# SM 22:1;O2

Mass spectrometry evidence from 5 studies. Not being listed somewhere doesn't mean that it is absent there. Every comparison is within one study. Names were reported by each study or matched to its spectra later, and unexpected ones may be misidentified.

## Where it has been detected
  liver (Mus musculus) [2 studies]
  entorhinal cortex (Mus musculus) [1 study]
  primary visual cortex (Mus musculus) [1 study]
  retina (Mus musculus) [1 study]
  choroid/RPE (Mus musculus) [1 study]

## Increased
  isoproterenol-induced myocardial ischemia vs control — plasma of male Sprague-Dawley rats — 1.6× (n=6)
  serine/glycine-free vs control high fat diet, both with vehicle — liver of adult male C57BL/6J mice — 1.5× (n=10)